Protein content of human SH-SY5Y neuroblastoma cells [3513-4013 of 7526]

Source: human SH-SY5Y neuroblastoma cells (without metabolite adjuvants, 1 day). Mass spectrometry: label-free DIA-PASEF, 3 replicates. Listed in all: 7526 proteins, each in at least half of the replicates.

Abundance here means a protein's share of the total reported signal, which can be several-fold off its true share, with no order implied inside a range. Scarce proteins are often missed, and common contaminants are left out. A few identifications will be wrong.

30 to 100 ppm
AFDN – Afadin
ANAPC1 – Anaphase-promoting complex subunit 1
ANK2 – Ankyrin-2
AP3S2 – AP-3 complex subunit sigma-2
ARHGAP35 – Rho GTPase-activating protein 35
ATP2B4 – Plasma membrane calcium-transporting ATPase 4
BIRC6 – Dual E2 ubiquitin-conjugating enzyme/E3 ubiquitin-protein ligase BIRC6
C5orf24 – UPF0461 protein C5orf24
CAMKV – CaM kinase-like vesicle-associated protein
CBR4 – 3-oxoacyl-[acyl-carrier-protein] reductase
CDK4 – Cyclin-dependent kinase 4
CHD1 – Chromodomain-helicase-DNA-binding protein 1
CNPY4 – Protein canopy homolog 4
COG8 – Conserved oligomeric Golgi complex subunit 8
COIL – Coilin
COL6A1 – Collagen alpha-1(VI) chain
CPSF4 – Cleavage and polyadenylation specificity factor subunit 4
CUTC – Copper homeostasis protein cutC homolog
DHTKD1 – 2-oxoadipate dehydrogenase complex component E1
DOCK1 – Dedicator of cytokinesis protein 1
EGFR – Epidermal growth factor receptor
EPM2AIP1 – EPM2A-interacting protein 1
FHL3 – Four and a half LIM domains protein 3
FKBP11 – Peptidyl-prolyl cis-trans isomerase FKBP11
GALNT7 – N-acetylgalactosaminyltransferase 7
GPC6 – Glypican-6
GRPEL2 – GrpE protein homolog 2, mitochondrial
GYG1 – Glycogenin-1
HLTF – Helicase-like transcription factor
IGFBP2 – Insulin-like growth factor-binding protein 2
INTS1 – Integrator complex subunit 1
IPO8 – Importin-8
ITGAV – Integrin alpha-V
MAP4K5 – Mitogen-activated protein kinase kinase kinase kinase 5
MAPKAPK2 – MAP kinase-activated protein kinase 2
MAVS – Mitochondrial antiviral-signaling protein
MED17 – Mediator of RNA polymerase II transcription subunit 17
MEN1 – Menin
METTL14 – N(6)-adenosine-methyltransferase non-catalytic subunit METTL14
NAPB – Beta-soluble NSF attachment protein
NOP53 – Ribosome biogenesis protein NOP53
NOTCH2 – Neurogenic locus notch homolog protein 2
NSD3 – Histone-lysine N-methyltransferase NSD3
NTMT1 – N-terminal Xaa-Pro-Lys N-methyltransferase 1
NUB1 – NEDD8 ultimate buster 1
NUMB – Protein numb homolog
PANX1 – Pannexin-1
PAXBP1 – PAX3- and PAX7-binding protein 1
PDE6D – Retinal rod rhodopsin-sensitive cGMP 3',5'-cyclic phosphodiesterase subunit delta
PDF – Peptide deformylase, mitochondrial
PDXDC1 – Pyridoxal-dependent decarboxylase domain-containing protein 1
PHAX – Phosphorylated adapter RNA export protein
PHF3 – PHD finger protein 3
PITPNA – Phosphatidylinositol transfer protein alpha isoform
PITPNC1 – Cytoplasmic phosphatidylinositol transfer protein 1
PNPLA6 – Patatin-like phospholipase domain-containing protein 6
POFUT2 – GDP-fucose protein O-fucosyltransferase 2
POLD2 – DNA polymerase delta subunit 2
PPFIA1 – Liprin-alpha-1
PPP1R10 – Serine/threonine-protein phosphatase 1 regulatory subunit 10
PRPH – Peripherin
RBMS2 – RNA-binding motif, single-stranded-interacting protein 2
RBPJ – Recombining binding protein suppressor of hairless
REPS1 – RalBP1-associated Eps domain-containing protein 1
RMDN2 – Regulator of microtubule dynamics protein 2
RNGTT – mRNA-capping enzyme
RPRD2 – Regulation of nuclear pre-mRNA domain-containing protein 2
RRP7A – Ribosomal RNA-processing protein 7 homolog A
S100A11 – Protein S100-A11
SDCBP – Syntenin-1
SF3B5 – Splicing factor 3B subunit 5
SGSH – N-sulphoglucosamine sulphohydrolase
SGTB – Small glutamine-rich tetratricopeptide repeat-containing protein beta
SH3BP2 – SH3 domain-binding protein 2
SHC1 – SHC-transforming protein 1
SIAE – Sialate O-acetylesterase
SLC39A7 – Zinc transporter SLC39A7
SLC5A6 – Sodium-dependent multivitamin transporter
SMARCA2 – SWI/SNF-related matrix-associated actin-dependent regulator of chromatin subfamily A member 2
SNF8 – Vacuolar-sorting protein SNF8
SPC24 – Kinetochore protein Spc24
SPR – Sepiapterin reductase
STX4 – Syntaxin-4
TBK1 – Serine/threonine-protein kinase TBK1
TERF2 – Telomeric repeat-binding factor 2
TEX264 – Testis-expressed protein 264
THNSL1 – Threonine synthase-like 1
TMTC3 – Protein O-mannosyl-transferase TMTC3
TOMM22 – Mitochondrial import receptor subunit TOM22 homolog
TOR1B – Torsin-1B
TRUB1 – Pseudouridylate synthase TRUB1
TTC27 – Tetratricopeptide repeat protein 27
TVP23B – Golgi apparatus membrane protein TVP23 homolog B
UBE2S – Ubiquitin-conjugating enzyme E2 S
UBE4B – Ubiquitin conjugation factor E4 B
USP47 – Ubiquitin carboxyl-terminal hydrolase 47
USP48 – Ubiquitin carboxyl-terminal hydrolase 48
WDR11 – WD repeat-containing protein 11
YIF1A – Protein YIF1A
YY1 – Transcriptional repressor protein YY1
ZNF629 – Zinc finger protein 629

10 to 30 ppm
AAGAB – Alpha- and gamma-adaptin-binding protein p34
AAR2 – Protein AAR2 homolog
ABCB8 – Mitochondrial potassium channel ATP-binding subunit
ABT1 – Activator of basal transcription 1
ACSF3 – Malonate--CoA ligase ACSF3, mitochondrial
ADAM17 – Disintegrin and metalloproteinase domain-containing protein 17
AGL – Glycogen debranching enzyme
AGO2 – Protein argonaute-2
AK6 – Adenylate kinase isoenzyme 6
AKAP8L – A-kinase anchor protein 8-like
AKT1S1 – Proline-rich AKT1 substrate 1
ALG11 – GDP-Man:Man(3)GlcNAc(2)-PP-Dol alpha-1,2-mannosyltransferase
ALG8 – Dolichyl pyrophosphate Glc1Man9GlcNAc2 alpha-1,3-glucosyltransferase
ANAPC4 – Anaphase-promoting complex subunit 4
ANKLE2 – Ankyrin repeat and LEM domain-containing protein 2
ANKRD44 – Serine/threonine-protein phosphatase 6 regulatory ankyrin repeat subunit B
APLP2 – Amyloid beta precursor like protein 2
ARHGEF12 – Rho guanine nucleotide exchange factor 12
ARHGEF18 – Rho guanine nucleotide exchange factor 18
ARID4B – AT-rich interactive domain-containing protein 4B
ARK2N – Protein ARK2N
ARL6IP6 – ADP-ribosylation factor-like protein 6-interacting protein 6
ARMC6 – Armadillo repeat-containing protein 6
ARMC8 – Armadillo repeat-containing protein 8
ARRB1 – Beta-arrestin-1
ARRB2 – Beta-arrestin-2
ASCC1 – Activating signal cointegrator 1 complex subunit 1
ASCC2 – Activating signal cointegrator 1 complex subunit 2
ASCC3 – Activating signal cointegrator 1 complex subunit 3
ATAD2B – ATPase family AAA domain-containing protein 2B
ATAT1 – Alpha-tubulin N-acetyltransferase 1
ATL1 – Atlastin-1
ATM – Serine-protein kinase ATM
ATP2C1 – Calcium-transporting ATPase type 2C member 1
ATP4A – Potassium-transporting ATPase alpha chain 1
ATP6V0A2 – V-type proton ATPase 116 kDa subunit a 2
ATP6V1F – V-type proton ATPase subunit F
ATP7A – Copper-transporting ATPase 1
ATPAF1 – ATP synthase mitochondrial F1 complex assembly factor 1
ATPAF2 – ATP synthase mitochondrial F1 complex assembly factor 2
BARGIN – Bargin
BAZ1A – Bromodomain adjacent to zinc finger domain protein 1A
BCR – Breakpoint cluster region protein
BDH1 – D-beta-hydroxybutyrate dehydrogenase, mitochondrial
BLVRB – Flavin reductase (NADPH)
BOD1L1 – Biorientation of chromosomes in cell division protein 1-like 1
C17orf75 – Protein Njmu-R1
C2CD5 – C2 domain-containing protein 5
C2orf49 – Ashwin
CAAP1 – Caspase activity and apoptosis inhibitor 1
CAB39L – Calcium-binding protein 39-like
CAMK2G – Calcium/calmodulin-dependent protein kinase type II subunit gamma
CAMLG – Guided entry of tail-anchored proteins factor CAMLG
CASK – Peripheral plasma membrane protein CASK
CCDC22 – Coiled-coil domain-containing protein 22
CCDC88A – Girdin
CCS – Copper chaperone for superoxide dismutase
CDC123 – Translation initiation factor eIF2 assembly protein
CDC37L1 – Hsp90 co-chaperone Cdc37-like 1
CDK8 – Cyclin-dependent kinase 8
CDKAL1 – Threonylcarbamoyladenosine tRNA methylthiotransferase
CENPC – Centromere protein C
CEP97 – Centrosomal protein of 97 kDa
CHD9 – Chromodomain-helicase-DNA-binding protein 9
CHN1 – N-chimaerin
CKAP2 – Cytoskeleton-associated protein 2
CLIP2 – CAP-Gly domain-containing linker protein 2
CNOT7 – CCR4-NOT transcription complex subunit 7
COA7 – Cytochrome c oxidase assembly factor 7
COG4 – Conserved oligomeric Golgi complex subunit 4
COL4A1 – Collagen alpha-1(IV) chain
COMMD3 – COMM domain-containing protein 3
COPS7A – COP9 signalosome complex subunit 7a
COQ7 – NADPH-dependent 3-demethoxyubiquinone 3-hydroxylase, mitochondrial
CPVL – Probable serine carboxypeptidase CPVL
CSTF2T – Cleavage stimulation factor subunit 2 tau variant
CYP20A1 – Cytochrome P450 20A1
CYTH1 – Cytohesin-1
DCAF8 – DDB1- and CUL4-associated factor 8
DCP1A – mRNA-decapping enzyme 1A
DCTN6 – Dynactin subunit 6
DDB2 – DNA damage-binding protein 2
DDX28 – Probable ATP-dependent RNA helicase DDX28
DENND2B – DENN domain-containing protein 2B
DHODH – Dihydroorotate dehydrogenase (quinone), mitochondrial
DHRS1 – Dehydrogenase/reductase SDR family member 1
DHX29 – ATP-dependent RNA helicase DHX29
DHX40 – Probable ATP-dependent RNA helicase DHX40
DMAP1 – DNA methyltransferase 1-associated protein 1
DNAJC17 – DnaJ homolog subfamily C member 17
DPP9 – Dipeptidyl peptidase 9
DPY19L3 – Protein C-mannosyl-transferase DPY19L3
DST – Dystonin
DYNLT1 – Dynein light chain Tctex-type 1
ECSIT – Evolutionarily conserved signaling intermediate in Toll pathway, mitochondrial
EHD3 – EH domain-containing protein 3
EIF4E2 – Eukaryotic translation initiation factor 4E type 2
ELMO2 – Engulfment and cell motility protein 2
EMC10 – ER membrane protein complex subunit 10
EML1 – Echinoderm microtubule-associated protein-like 1
EP300 – Histone acetyltransferase p300
EPN2 – Epsin-2
ERC1 – ELKS/Rab6-interacting/CAST family member 1
ERCC2 – General transcription and DNA repair factor IIH helicase subunit XPD
ERCC6L – DNA excision repair protein ERCC-6-like
ERGIC2 – Endoplasmic reticulum-Golgi intermediate compartment protein 2
EXD2 – Exonuclease 3'-5' domain-containing protein 2
EXOC6B – Exocyst complex component 6B
EXOC8 – Exocyst complex component 8
EZH2 – Histone-lysine N-methyltransferase EZH2
FAM98A – Protein FAM98A
FANCD2 – Fanconi anemia group D2 protein
FAR1 – Fatty acyl-CoA reductase 1
FDX1 – Adrenodoxin, mitochondrial
FHL2 – Four and a half LIM domains protein 2
FHOD1 – FH1/FH2 domain-containing protein 1
FIBP – Acidic fibroblast growth factor intracellular-binding protein
FKBP14 – Peptidyl-prolyl cis-trans isomerase FKBP14
FNDC3A – Fibronectin type-III domain-containing protein 3A
FOCAD – Focadhesin
FTSJ1 – tRNA (cytidine(32)/guanosine(34)-2'-O)-methyltransferase
FUNDC1 – FUN14 domain-containing protein 1
FYTTD1 – UAP56-interacting factor
GAB2 – GRB2-associated-binding protein 2
GBF1 – Golgi-specific brefeldin A-resistance guanine nucleotide exchange factor 1
GCLM – Glutamate--cysteine ligase regulatory subunit
GLE1 – mRNA export factor GLE1
GOLGA7 – Golgin subfamily A member 7
GOLGB1 – Golgin subfamily B member 1
GPC2 – Glypican-2
GPD1L – Glycerol-3-phosphate dehydrogenase 1-like protein
GPR107 – Protein GPR107
GRAMD1A – Protein Aster-A
GTPBP3 – 5-taurinomethyluridine-[tRNA] synthase subunit GTPB3, mitochondrial
HAND2 – Heart- and neural crest derivatives-expressed protein 2
HAUS5 – HAUS augmin-like complex subunit 5
HBS1L – HBS1-like protein
HDAC3 – Histone deacetylase 3
HDAC6 – Protein deacetylase HDAC6
HECTD1 – E3 ubiquitin-protein ligase HECTD1
HIP1R – Huntingtin-interacting protein 1-related protein
HNF1B – Hepatocyte nuclear factor 1-beta
IGBP1 – Immunoglobulin-binding protein 1
IGSF8 – Immunoglobulin superfamily member 8
INCENP – Inner centromere protein
INTS8 – Integrator complex subunit 8
ISL1 – Insulin gene enhancer protein ISL-1
ITPR1 – Inositol 1,4,5-trisphosphate-gated calcium channel ITPR1
IVNS1ABP – Influenza virus NS1A-binding protein
JMJD6 – Bifunctional arginine demethylase and lysyl-hydroxylase JMJD6
KCTD15 – BTB/POZ domain-containing protein KCTD15
KCTD5 – BTB/POZ domain-containing protein KCTD5
KDM3A – Lysine-specific demethylase 3A
KIAA2013 – Uncharacterized protein KIAA2013
KLHL13 – Kelch-like protein 13
KNTC1 – Kinetochore-associated protein 1
KRI1 – Protein KRI1 homolog
L1CAM – Neural cell adhesion molecule L1
LCP1 – Plastin-2
LEO1 – RNA polymerase-associated protein LEO1
LIMD2 – LIM domain-containing protein 2
LLGL1 – Lethal(2) giant larvae protein homolog 1
LMAN2L – VIP36-like protein
LPIN1 – Phosphatidate phosphatase LPIN1
LRRC8E – Volume-regulated anion channel subunit LRRC8E
LRRFIP1 – Leucine-rich repeat flightless-interacting protein 1
LRRFIP2 – Leucine-rich repeat flightless-interacting protein 2
MAD2L2 – Mitotic spindle assembly checkpoint protein MAD2B
MAIP1 – m-AAA protease-interacting protein 1, mitochondrial
MAPK9 – Mitogen-activated protein kinase 9
MAPRE3 – Microtubule-associated protein RP/EB family member 3
MARK3 – MAP/microtubule affinity-regulating kinase 3
MASTL – Serine/threonine-protein kinase greatwall
MAU2 – MAU2 chromatid cohesion factor homolog
MAZ – Myc-associated zinc finger protein
MBOAT2 – Membrane-bound glycerophospholipid O-acyltransferase 2
MCAM – Cell surface glycoprotein MUC18
MCM3AP – Germinal-center associated nuclear protein
MEAK7 – MTOR-associated protein MEAK7
MECR – Enoyl-[acyl-carrier-protein] reductase, mitochondrial
MED1 – Mediator of RNA polymerase II transcription subunit 1
MED14 – Mediator of RNA polymerase II transcription subunit 14
MED20 – Mediator of RNA polymerase II transcription subunit 20
MEIS1 – Homeobox protein Meis1
MFF – Mitochondrial fission factor
MGA – MAX gene-associated protein
MICAL3 – [F-actin]-monooxygenase MICAL3
MIPEP – Mitochondrial intermediate peptidase
MLF2 – Myeloid leukemia factor 2
MLH1 – DNA mismatch repair protein Mlh1
MLLT1 – Protein ENL
MLLT11 – Protein AF1q
MMS19 – MMS19 nucleotide excision repair protein homolog
MORF4L1 – Mortality factor 4-like protein 1
MORF4L2 – Mortality factor 4-like protein 2
MRPL42 – Large ribosomal subunit protein mL42
MRPS33 – Small ribosomal subunit protein mS33
MSTO1 – Protein misato homolog 1
MTCL3 – Microtubule cross-linking factor 3
MTFR1L – Mitochondrial fission regulator 1-like
MTG1 – Mitochondrial ribosome-associated GTPase 1
MTIF2 – Translation initiation factor IF-2, mitochondrial
MTMR2 – Phosphatidylinositol-3,5-bisphosphate 3-phosphatase MTMR2
MTMR9 – Myotubularin-related protein 9
MTPAP – Poly(A) RNA polymerase, mitochondrial
MTX3 – Metaxin-3
MVP – Major vault protein
MYCBP – c-Myc-binding protein
MYO1D – Unconventional myosin-Id
MYO9B – Unconventional myosin-IXb
NAA35 – N-alpha-acetyltransferase 35, NatC auxiliary subunit
NAB2 – NGFI-A-binding protein 2
NBAS – NBAS subunit of NRZ tethering complex
NBN – Nibrin
NCK1 – SH2/SH3 adapter protein NCK1
NDUFAF1 – Complex I intermediate-associated protein 30, mitochondrial
NEDD4L – E3 ubiquitin-protein ligase NEDD4-like
NFXL1 – NF-X1-type zinc finger protein NFXL1
NHEJ1 – Non-homologous end-joining factor 1
NLRX1 – NLR family member X1
NMD3 – 60S ribosomal export protein NMD3
NOSIP – Nitric oxide synthase-interacting protein
NSUN4 – 5-cytosine rRNA methyltransferase NSUN4
NT5C3A – Cytosolic 5'-nucleotidase 3A
NT5DC3 – 5'-nucleotidase domain-containing protein 3
NTHL1 – Endonuclease III-like protein 1
NUBP2 – Cytosolic Fe-S cluster assembly factor NUBP2
NUBPL – Iron-sulfur cluster transfer protein NUBPL
NUDT12 – NAD-capped RNA hydrolase NUDT12
NUFIP2 – FMR1-interacting protein NUFIP2
NXN – Nucleoredoxin
OGFOD3 – 2-oxoglutarate and iron-dependent oxygenase domain-containing protein 3
ORC5 – Origin recognition complex subunit 5
OSBPL1A – Oxysterol-binding protein-related protein 1
OSBPL9 – Oxysterol-binding protein-related protein 9
OTUD6B – Deubiquitinase OTUD6B
OXSM – 3-oxoacyl-[acyl-carrier-protein] synthase, mitochondrial
P3H3 – Prolyl 3-hydroxylase 3
P3H4 – Endoplasmic reticulum protein SC65
PANK4 – 4'-phosphopantetheine phosphatase
PAPSS2 – Bifunctional 3'-phosphoadenosine 5'-phosphosulfate synthase 2
PDCL3 – Phosducin-like protein 3
PDIA5 – Protein disulfide-isomerase A5
PEX14 – Peroxisomal membrane protein PEX14
PEX5 – Peroxisomal targeting signal 1 receptor
PGAM2 – Phosphoglycerate mutase 2
PGAP1 – GPI inositol-deacylase
PHKA1 – Phosphorylase b kinase regulatory subunit alpha, skeletal muscle isoform
PIGO – GPI ethanolamine phosphate transferase 3, catalytic subunit
PIK3R2 – Phosphatidylinositol 3-kinase regulatory subunit beta
PIP4K2A – Phosphatidylinositol 5-phosphate 4-kinase type-2 alpha
PIP5K1A – Phosphatidylinositol 4-phosphate 5-kinase type-1 alpha
PKN2 – Serine/threonine-protein kinase N2
PLCB4 – 1-phosphatidylinositol 4,5-bisphosphate phosphodiesterase beta-4
PLPP2 – Phospholipid phosphatase 2
PMS2 – Mismatch repair endonuclease PMS2
POLA1 – DNA polymerase alpha catalytic subunit
POLG2 – DNA polymerase subunit gamma-2
POLR1G – DNA-directed RNA polymerase I subunit RPA34
POLR3F – DNA-directed RNA polymerase III subunit RPC6
POP4 – Ribonuclease P protein subunit p29
PPFIBP1 – Liprin-beta-1
PREPL – Prolyl endopeptidase-like
PRIM1 – DNA primase small subunit
PRKD1 – Serine/threonine-protein kinase D1
PRORP – Mitochondrial ribonuclease P catalytic subunit
PRPF38B – Pre-mRNA-splicing factor 38B
PRTFDC1 – Phosphoribosyltransferase domain-containing protein 1
PSMD10 – 26S proteasome non-ATPase regulatory subunit 10
PSME4 – Proteasome activator complex subunit 4
PSMG2 – Proteasome assembly chaperone 2
PTGR2 – Prostaglandin reductase 2
PTGR3 – Prostaglandin reductase 3
PTK2 – Focal adhesion kinase 1
PTPN2 – Tyrosine-protein phosphatase non-receptor type 2
QRICH1 – Transcriptional regulator QRICH1
RAB39B – Ras-related protein Rab-39B
RABEP1 – Rab GTPase-binding effector protein 1
RABEP2 – Rab GTPase-binding effector protein 2
RABGGTA – Geranylgeranyl transferase type-2 subunit alpha
RACGAP1 – Rac GTPase-activating protein 1
RAI1 – Retinoic acid-induced protein 1
RALGAPB – Ral GTPase-activating protein subunit beta
RANBP9 – Ran-binding protein 9
RBM5 – RNA-binding protein 5
RBMX2 – RNA-binding motif protein, X-linked 2
RCOR2 – REST corepressor 2
RDH13 – Retinol dehydrogenase 13
RFX3 – Transcription factor RFX3
RHOB – Rho-related GTP-binding protein RhoB
RNF113A – E3 ubiquitin-protein ligase RNF113A
RNF126 – E3 ubiquitin-protein ligase RNF126
RP2 – Protein XRP2
RPE – Ribulose-phosphate 3-epimerase
SBNO1 – Protein strawberry notch homolog 1
SCAF11 – Protein SCAF11
SCAF8 – SR-related and CTD-associated factor 8
SDC2 – Syndecan-2
SDF4 – 45 kDa calcium-binding protein
SEC61A2 – Protein transport protein Sec61 subunit alpha isoform 2
SELENON – Selenoprotein N
SETD3 – Actin-histidine N-methyltransferase
SEZ6L2 – Seizure 6-like protein 2
SH3BGRL2 – SH3 domain-binding glutamic acid-rich-like protein 2
SH3BP1 – SH3 domain-binding protein 1
SHD – SH2 domain-containing adapter protein D
SHOC2 – Leucine-rich repeat protein SHOC-2
SLAIN2 – SLAIN motif-containing protein 2
SLC27A3 – Long-chain fatty acid transport protein 3
SLC30A6 – Zinc transporter 6
SLC37A4 – Glucose-6-phosphate exchanger SLC37A4
SLC39A14 – Metal cation symporter ZIP14
SLX9 – Ribosome biogenesis protein SLX9 homolog
SMC5 – Structural maintenance of chromosomes protein 5
SMC6 – Structural maintenance of chromosomes protein 6
SMYD3 – Histone-lysine N-methyltransferase SMYD3
SNAP23 – Synaptosomal-associated protein 23
SNTB2 – Beta-2-syntrophin
SNX4 – Sorting nexin-4
SP3 – Transcription factor Sp3
SPAG5 – Sperm-associated antigen 5
SPC25 – Kinetochore protein Spc25
SPECC1L – Cytospin-A
SPEN – Msx2-interacting protein
SPG21 – Maspardin
SPRYD7 – SPRY domain-containing protein 7
SRGAP2 – SLIT-ROBO Rho GTPase-activating protein 2
SRR – Serine racemase
STAT5B – Signal transducer and activator of transcription 5B
STEAP3 – Metalloreductase STEAP3
STK3 – Serine/threonine-protein kinase 3
STK38 – Serine/threonine-protein kinase 38
STOM – Stomatin
STRN4 – Striatin-4
STX1A – Syntaxin-1A
STX7 – Syntaxin-7
STX8 – Syntaxin-8
SYNGR3 – Synaptogyrin-3
TAF12 – Transcription initiation factor TFIID subunit 12
TAF6 – Transcription initiation factor TFIID subunit 6
TAX1BP3 – Tax1-binding protein 3
TCF20 – Transcription factor 20
TELO2 – Telomere length regulation protein TEL2 homolog
TIMELESS – Protein timeless homolog
TIMM29 – Mitochondrial import inner membrane translocase subunit Tim29
TLE1 – Transducin-like enhancer protein 1
TMED3 – Transmembrane emp24 domain-containing protein 3
TMED8 – Protein TMED8
TMEM245 – Transmembrane protein 245
TMEM263 – Transmembrane protein 263
TMLHE – Trimethyllysine dioxygenase, mitochondrial
TP53I11 – Tumor protein p53-inducible protein 11
TPX2 – Targeting protein for Xklp2
TRAM1 – Translocating chain-associated membrane protein 1
TRAPPC1 – Trafficking protein particle complex subunit 1
TRO – Trophinin
TSEN34 – tRNA-splicing endonuclease subunit Sen34
TSPAN6 – Tetraspanin-6
TTC28 – Tetratricopeptide repeat protein 28
TTYH3 – Protein tweety homolog 3
TUBGCP4 – Gamma-tubulin complex component 4
TYMS – Thymidylate synthase
UAP1 – UDP-N-acetylhexosamine pyrophosphorylase
UBAC2 – Ubiquitin-associated domain-containing protein 2
UBE2C – Ubiquitin-conjugating enzyme E2 C
UBE2Q2 – Ubiquitin-conjugating enzyme E2 Q2
UBE2T – Ubiquitin-conjugating enzyme E2 T
UBE3C – Ubiquitin-protein ligase E3C
UBE4A – Ubiquitin conjugation factor E4 A
UBN2 – Ubinuclein-2
UBP1 – Upstream-binding protein 1
UBTD2 – Ubiquitin domain-containing protein 2
UNK – RING finger protein unkempt homolog
USP13 – Ubiquitin carboxyl-terminal hydrolase 13
USP15 – Ubiquitin carboxyl-terminal hydrolase 15
USP22 – Ubiquitin carboxyl-terminal hydrolase 22
USP46 – Ubiquitin carboxyl-terminal hydrolase 46
VAMP2 – Vesicle-associated membrane protein 2
VAT1L – Synaptic vesicle membrane protein VAT-1 homolog-like
VMA21 – Vacuolar ATPase assembly integral membrane protein VMA21
VPS13C – Intermembrane lipid transfer protein VPS13C
VPS26C – Vacuolar protein sorting-associated protein 26C
VPS51 – Vacuolar protein sorting-associated protein 51 homolog
WASF1 – Actin-binding protein WASF1
WASH6P – WAS protein family homolog 6
WDR6 – tRNA (34-2'-O)-methyltransferase regulator WDR6
WDR76 – WD repeat-containing protein 76
WFS1 – Wolframin
WIPF1 – WAS/WASL-interacting protein family member 1
WIZ – Protein Wiz
YIPF3 – Protein YIPF3
ZCCHC9 – Zinc finger CCHC domain-containing protein 9
ZMAT2 – Zinc finger matrin-type protein 2
ZMIZ1 – Zinc finger MIZ domain-containing protein 1
ZNF316 – Zinc finger protein 316
ZNF346 – Zinc finger protein 346
ZNF362 – Zinc finger protein 362
ZNF462 – Zinc finger protein 462
ZNF579 – Zinc finger protein 579
ZNF687 – Zinc finger protein 687